Mus musculus THO complex subunit 6 homolog (Thoc6)

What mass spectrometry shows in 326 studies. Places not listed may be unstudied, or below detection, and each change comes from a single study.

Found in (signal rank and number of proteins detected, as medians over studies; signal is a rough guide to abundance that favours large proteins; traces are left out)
- bone marrow inflammatory monocytes	rank 1100 of 6700 (1 study)
- inhibitory forebrain neurons	rank 1200 of 3800 (1 study)
- blood progenitor cells	rank 1800 of 8300 (1 study)
- cortical cultures (Mus musculus with Human alphaherpesvirus 1)	rank 1200 of 4100 (1 study)
- primary myoblasts	rank 1400 of 5000 (2 studies, 1200 to 1600)
- embryo	rank 1500 of 5700 (1 study)
- activated B cells	rank 1800 of 7800 (2 studies, 1500 to 2000)
- head	rank 1600 of 5800 (1 study)
- microglia	rank 1700 of 6300 (7 studies, 1400 to 3400)
- CD4+ T cells	rank 1900 of 7100 (7 studies, 780 to 2600)
- preMegE bone marrow progenitors	rank 1500 of 4200 (1 study)
- activated CD4+ T cells	rank 1600 of 4800 (1 study)
- preCFU-E bone marrow progenitors	rank 1500 of 4400 (1 study)
- kidney medullary cells	rank 1500 of 4200 (1 study)
- forebrain excitatory neurons	rank 1600 of 4700 (1 study)
- cardiac outflow tract	rank 1900 of 6200 (1 study)
- spinal cord macrophages	rank 2200 of 8400 (1 study)
- cortical cultures	rank 1600 of 4200 (1 study)
- CD8+ T cells	rank 2000 of 6700 (12 studies, middle half 1700 to 2400)
- gastruloids	rank 1800 of 5000 (1 study)
- somites	rank 2200 of 7500 (1 study)
- anterior presomitic mesoderm	rank 2200 of 7500 (1 study)
- neocortex	rank 1800 of 5100 (1 study)
- mIMCD-3 cells	rank 1800 of 5100 (2 studies)
- thymus	rank 2300 of 7900 (2 studies, 1900 to 2700)
- AML12 cells	rank 2000 of 5800 (2 studies, 1700 to 2200)
- retinal progenitor cells	rank 1800 of 4700 (1 study)
- spermatocytes	rank 2200 of 7000 (1 study)
- Th2 cells	rank 2200 of 7200 (2 studies, 2200 to 2300)
- neural retina	rank 2100 of 6200 (2 studies, 1600 to 2600)
- N9 microglia	rank 2100 of 6300 (1 study)
- spleen T cells	rank 1600 of 3300 (1 study)
- cancer-associated fibroblasts	rank 2000 of 5500 (1 study)
- posterior presomitic mesoderm	rank 2300 of 7400 (1 study)
- small cell lung cancer cells	rank 2100 of 5700 (1 study)
- IMG microglial cells	rank 2400 of 7700 (2 studies, 2100 to 2700)
- MutuDC cells	rank 2200 of 6400 (1 study)
- cytotoxic T cells	rank 2300 of 6600 (5 studies, 2200 to 2300)
- immortalized bone marrow-derived macrophages	rank 2000 of 5100 (3 studies, 1700 to 2800)
- BV-2 cells	rank 2200 of 6100 (4 studies, 1600 to 4000)
- neuroblastoma tumor	rank 2600 of 8200 (2 studies, 1900 to 3300)
- hematopoietic progenitor cells	rank 2400 of 6600 (1 study)
- Neuro-2a cells	rank 2400 of 6900 (3 studies, 2100 to 2800)
- intestinal epithelial cells	rank 2500 of 7300 (1 study)
- peritoneal macrophages	rank 2400 of 6800 (1 study)
- GT1-7 cells	rank 1900 of 4200 (1 study)
- C2C12 cells	rank 2300 of 6100 (2 studies, 1300 to 3400)
- embryonic cerebral cortex	rank 2300 of 6200 (2 studies, 1200 to 3500)
- blastocyst	rank 2000 of 4400 (3 studies, 1900 to 2900)
- NSC-34 cells	rank 2400 of 6300 (1 study)
- T-cell blasts	rank 1900 of 4100 (1 study)
- spleen B cells	rank 2300 of 5900 (2 studies, 2300 to 2400)
- J774A.1 cells	rank 2400 of 5900 (1 study)
- dorsal root ganglion	rank 2900 of 8800 (2 studies, 2500 to 3200)
- bone marrow pro/pre-B cells	rank 2000 of 4200 (1 study)
- embryonic stem cells	rank 2200 of 5000 (22 studies, middle half 1900 to 2700)
- ovary	rank 2600 of 6900 (2 studies, 2400 to 2700)
- bone marrow monocytes	rank 2000 of 4100 (1 study)
- muscle stem cells	rank 2500 of 5900 (2 studies, 2200 to 2800)
- T cells	rank 2700 of 6800 (2 studies)
- lineage-negative bone marrow cells	rank 2100 of 4000 (1 study)
- naive CD4+ T cells	rank 2000 of 3800 (3 studies, 1700 to 2700)
- Ba/F3 cells	rank 2300 of 4900 (3 studies, 1900 to 2700)
- spleen	rank 3000 of 8200 (6 studies, 2000 to 4300)
- MEF cells	rank 2400 of 5100 (1 study)
- embryonic fibroblasts	rank 2600 of 6400 (19 studies, middle half 2200 to 3100)
- marginal zone B cells	rank 2300 of 4900 (1 study)
- retina	rank 2300 of 4600 (8 studies, middle half 2000 to 2500)
- splenic marginal zone B cells	rank 2300 of 4900 (1 study)
- pre-B cells	rank 1800 of 3000 (2 studies, 1800 to 1900)
- RAW264.7 cells (Mus musculus with Streptococcus suis)	rank 1800 of 2800 (1 study)
- podocytes	rank 2900 of 7400 (1 study)
- splenic red pulp macrophages	rank 2700 of 6400 (1 study)
- γδT17 cells	rank 2600 of 6100 (1 study)
- iKras PDAC cells	rank 2400 of 5100 (1 study)
- kidney glomerulus	rank 3200 of 8800 (1 study)
- naive CD8+ T cells	rank 2300 of 4700 (2 studies)
- cortical neurons (Mus musculus with West Nile virus)	rank 2400 of 4800 (1 study)
- round spermatids	rank 2700 of 6100 (2 studies, 2200 to 3200)
- osteoclasts	rank 2000 of 3400 (1 study)
- cortical neurons	rank 2600 of 5800 (4 studies, 2400 to 2700)
- cortical thymic epithelial cells	rank 1900 of 2900 (1 study)
- small intestine epithelium	rank 2400 of 4900 (1 study)
- glomeruli	rank 3500 of 9700 (1 study)
- liver-recruited macrophages	rank 2400 of 4600 (1 study)
- C2C12 myotubes	rank 2600 of 5400 (2 studies)
- RAW264.7 cells	rank 2600 of 5300 (3 studies, 2300 to 3100)
- astrocytes	rank 2900 of 6800 (2 studies, 1900 to 4000)
- LM3 cells	rank 2700 of 5800 (1 study)
- bEnd.3 cells	rank 2600 of 5300 (2 studies, 2300 to 2900)
- activated splenocytes	rank 2600 of 5000 (1 study)
- pancreatic islets	rank 3100 of 7200 (4 studies, 2600 to 3600)
- immortalized macrophages	rank 2600 of 4900 (1 study)
- bone marrow	rank 3200 of 7600 (2 studies, 2900 to 3400)
- testis	rank 3200 of 7800 (4 studies, 2200 to 4600)
- Th17 cells	rank 2000 of 3100 (1 study)
- Paneth cells	rank 2500 of 4600 (1 study)
- pancreatic cancer organoids	rank 2600 of 5100 (1 study)
- CLU177 cells	rank 2400 of 4100 (1 study)
- spinal cord stem cell cultures	rank 2600 of 4900 (1 study)
- B cells	rank 3100 of 6800 (2 studies, 2800 to 3300)
- AML cells	rank 2800 of 5600 (1 study)
- cortical GFP-negative cells	rank 2400 of 3900 (2 studies, 2200 to 2500)
- colon (Mus musculus with Citrobacter rodentium)	rank 2600 of 4700 (1 study)
- lung neutrophils	rank 2400 of 4000 (2 studies, 2300 to 2400)
- preosteoclasts	rank 2800 of 5600 (1 study)
- spermatogonia	rank 2900 of 5900 (2 studies, 2700 to 3100)
- cortical astrocytes	rank 3100 of 6500 (1 study)
- bone marrow-derived macrophages	rank 3000 of 6300 (5 studies, 2100 to 3900)
- pluripotent stem cells	rank 3200 of 7000 (1 study)
- pancreatic cancer cells	rank 3200 of 7100 (1 study)
- cultured microglia	rank 3200 of 7000 (1 study)
- paw skin	rank 3200 of 6900 (2 studies, 3100 to 3300)
- NCU10K cells	rank 2300 of 3600 (1 study)
- embryo head	rank 3300 of 7400 (1 study)
- intestinal organoids	rank 2800 of 5300 (2 studies, 2500 to 3100)
- MH22a cells	rank 3100 of 6300 (1 study)
- Y1 cells	rank 2300 of 3400 (1 study)
- liver sinusoidal endothelial cells	rank 3100 of 6500 (1 study)
- bone marrow neutrophils	rank 2500 of 4100 (2 studies, 2400 to 2700)
- lung tumor	rank 2600 of 4400 (1 study)
- hepatoma cells	rank 3700 of 8600 (1 study)
- Paneth cells (Mus musculus with Salmonella enterica)	rank 2700 of 4600 (1 study)
- small intestine	rank 3100 of 6000 (2 studies, 2500 to 3700)
- lymph node T cells	rank 3500 of 7000 (1 study)
- neural stem cells	rank 2600 of 4000 (3 studies, 1800 to 4000)
- liver endothelial cells	rank 2700 of 4100 (1 study)
- MIN6 cells	rank 3800 of 8300 (1 study)
- large intestine	rank 3600 of 7300 (1 study)
- soleus muscle	rank 2900 of 4800 (1 study)
- lung fibroblasts	rank 3500 of 7100 (1 study)
- BMA3.1A7 cells	rank 3100 of 5500 (1 study)
- CGR8 cells	rank 3300 of 6000 (1 study)
- blood myeloid cells	rank 3300 of 6000 (1 study)
- intestine	rank 3800 of 8000 (1 study)
- NIH-3T3 cells	rank 3200 of 5500 (2 studies, 2800 to 3500)
- Hoxb8 progenitor cells	rank 2900 of 4800 (1 study)
- cardiomyocytes	rank 3200 of 5500 (1 study)
- colon	rank 3900 of 8200 (4 studies, 2700 to 4500)
- distal colon	rank 3300 of 6000 (1 study)
- B16-F10 cells	rank 3700 of 7400 (1 study)
- epididymal white adipose tissue	rank 3500 of 6700 (2 studies, 3200 to 3900)
- primary neurons	rank 4200 of 9200 (1 study)
- lung	rank 3800 of 7400 (8 studies, middle half 3400 to 4400)
- ileum	rank 3500 of 6100 (1 study)
- colon epithelium (Mus musculus with Citrobacter rodentium)	rank 3500 of 6300 (1 study)
- liver	rank 3700 of 7000 (20 studies, middle half 3200 to 4500)
- colon epithelial cells	rank 3400 of 5800 (4 studies, 2400 to 4100)
- proximal colon	rank 3500 of 5900 (1 study)
- subcutaneous adipose tissue	rank 3600 of 6200 (2 studies, 2000 to 5100)
- subcutaneous white adipose tissue	rank 3800 of 7100 (2 studies, 3700 to 3900)
- nucleus pulposus	rank 3000 of 4300 (1 study)
- brain endothelial cells	rank 3600 of 6400 (2 studies, 3100 to 4100)
- stomach	rank 4100 of 7700 (3 studies, 3600 to 5200)
- peritoneal mast cells	rank 3200 of 4700 (1 study)
- kidney	rank 3700 of 6200 (10 studies, middle half 3300 to 4100)
- visceral adipose tissue	rank 3800 of 6300 (2 studies, 2400 to 5200)
- skin fibroblasts	rank 3500 of 5400 (1 study)
- thoracic aorta	rank 4200 of 7900 (1 study)
- cerebral cortex	rank 4300 of 7800 (2 studies, 3700 to 4800)
- fibroblasts	rank 3900 of 6400 (2 studies, 2600 to 5200)
- pancreatic epithelial cells	rank 3600 of 5400 (1 study)
- gonadal adipose tissue	rank 3900 of 6400 (1 study)
- cerebellum	rank 4000 of 6900 (3 studies, 2900 to 4500)
- pancreas	rank 4200 of 7400 (2 studies, 4100 to 4300)
- spinal cord neural stem cells	rank 3600 of 5400 (1 study)
- hippocampus	rank 4200 of 6700 (4 studies, 3400 to 4900)
- adipose tissue	rank 4200 of 6500 (1 study)
- brown adipose tissue	rank 4400 of 7000 (2 studies, 4200 to 4600)
- skeletal muscle	rank 4600 of 7500 (2 studies, 4600 to 4700)
- hippocampal neurons	rank 4600 of 7300 (2 studies, 3900 to 5300)
- kidney tubules	rank 4400 of 6600 (1 study)
- Hepa 1-6 cells	rank 4800 of 7800 (1 study)
- brain	rank 4700 of 7700 (4 studies, 3600 to 6200)
- sciatic nerve	rank 4600 of 7100 (2 studies, 4500 to 4600)
- cortex	rank 4500 of 6700 (1 study)
- forebrain	rank 5000 of 7600 (1 study)
- gonadal white adipocytes	rank 5100 of 7600 (1 study)

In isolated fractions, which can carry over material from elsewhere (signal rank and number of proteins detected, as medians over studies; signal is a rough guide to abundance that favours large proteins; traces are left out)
- liver, pericentric heterochromatin	rank 300 of 2100 (1 study)
- liver, nucleus	rank 420 of 2800 (1 study)
- brain, pericentric heterochromatin	rank 450 of 2800 (1 study)
- embryonic fibroblasts, chromatin gradient fraction 2	rank 400 of 1900 (1 study)
- pachytene/diplotene/diakinesis spermatocytes, chromatin	rank 520 of 2000 (1 study)
- brain, nucleus	rank 670 of 3100 (1 study)
- embryonic stem cells, nuclear extract	rank 790 of 3200 (2 studies, 760 to 830)
- embryonic stem cells, nucleus	rank 1100 of 5400 (2 studies, 1100 to 1200)
- C2C12 cells, nucleus	rank 1200 of 5800 (1 study)
- stem cells, chromatin	rank 1100 of 4300 (1 study)
- embryonic stem cells, chromatin	rank 1300 of 6100 (2 studies, 560 to 2000)
- mesothelial cells, membranes	rank 1400 of 6000 (1 study)
- pluripotent stem cells, chromatin	rank 1600 of 5600 (1 study)
- bone marrow, membranes	rank 2200 of 8500 (1 study)

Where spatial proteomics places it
- nucleus, non-chromatin	E14TG2a cells
- nucleus	RAW264.7 cells

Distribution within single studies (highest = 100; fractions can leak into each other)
- blastocyst 100, morula 53, 8-cell embryo 25
- microglia 100, BV-2 cells 44, cultured microglia 17
- liver 100, kidney 68, brain 54
- small intestine 100, bone marrow 80, spleen 77, large intestine 62, down to brain 32
- dorsal root ganglion 100, paw skin 82, sciatic nerve 30, dorsal spinal cord 21
- fractions of neural stem cells: nucleus 100, cytosol 15, whole 14
- fractions of 4T1 cells: small extracellular vesicles 100, large extracellular vesicles 45, 2800 g pellet 40, blebbisomes 15

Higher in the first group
- primary B cells from mouse lymph nodes, activated in culture; LPS + IL-4 stimulation vs naive: 1.9x (n=3)
- blastocysts from C57BL/6J female x PWK/PhJ male mice, cultured in vitro from 8-cell embryos vs full-grown oocytes of C57BL/6J female mice; blastocyst vs full-grown oocyte: quantified only in Blastocyst (n=2)
- EpCAM+ colonic epithelial cells sorted from distal colon of C57BL/6 mice; wild-type C. rodentium-attached cells (6 dpi) vs uninfected: 1.5x (n=3)
- EpCAM+ colonic epithelial cells sorted from distal colon of C57BL/6 mice; CRM12 C. rodentium-attached cells (6 dpi) vs uninfected: 1.5x (n=3)

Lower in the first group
- membrane fraction of bone marrow cells from INR leukemic mice co-cultured with bone marrow endothelial cells; Compound 27 Elovl1 inhibitor (7 days) vs vehicle: 2.5x (n=3)
- brain of C57BL/6J mice; 4 weeks vs 1 week of age: 2.1x (n=9)
- inguinal white adipose tissue of adult male C57BL/6J mice; high-fat diet-induced obesity vs chow-fed control: 1.6x (n=5)
- kidney of adult male C57Bl6 mice; 30% caloric restriction vs ad libitum feeding, both with vehicle: quantified only in ad libitum (n=5)
- kidney of C57BL/6J mice; 4 weeks vs 1 week of age: 1.7x (n=10)
- cultured primary mouse mast cells; IgE and IL-4 vs untreated: 1.7x (n=4)
- pancreatic islets of female mice; beta-cell Vps41 knockout vs floxed control: 1.7x (n=3)
- sorted male germ cells from mouse testis; round spermatids vs late diplotene spermatocytes: 1.6x (n=3)
- sorted male germ cells from mouse testis; early diplotene vs late pachytene spermatocytes: 1.6x (n=3)

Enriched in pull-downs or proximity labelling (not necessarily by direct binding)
- anti-KLF5 and control IgG immunoprecipitations from mouse E14 embryonic stem cells; KLF5 antibody pull-down vs IgG control: quantified only in ESC KLF5 (n=3)
- anti-FLAG pull-downs from nuclear extracts of mouse P19 cells expressing Trnp1; FLAG-Trnp1 pull-down vs untagged Trnp1 control: 3.1x (n=3)
- anti-KLF5 and control IgG immunoprecipitations from mouse trophoblast stem cells; KLF5 antibody pull-down vs IgG control: 5.9x (n=3)

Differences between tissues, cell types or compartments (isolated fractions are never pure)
- Mus musculus; brain capillary fraction vs whole brain lysate: 2.6x higher (n=4)
- Mus musculus; dorsal spinal cord vs dorsal root ganglia: 4.4x lower (n=6)
- Mus musculus nuclear extract; kidney vs liver, ZT7: 1.7x lower (n=3)
- Mus musculus; liver vs brain: 1.8x higher (n=2)
- Mus musculus nuclear extract; lung vs liver, ZT7: 2.1x lower (n=3)
- mouse neural stem cells; nucleus vs whole cell input: 6.9x higher (n=4)
- mouse neural stem cells; nucleus vs cytosol: 6.8x higher (n=4)
- Mus musculus T-cell blasts; TIS vs parental cell lysate: quantified only in CD4 T cells (n=3)
- Mus musculus T-cell blasts; TIS vs parental cell lysate: quantified only in CD8 T cells (n=3)
- Mus musculus T-cell blasts; exosomes vs parental cell lysate: 7.6x lower (n=3)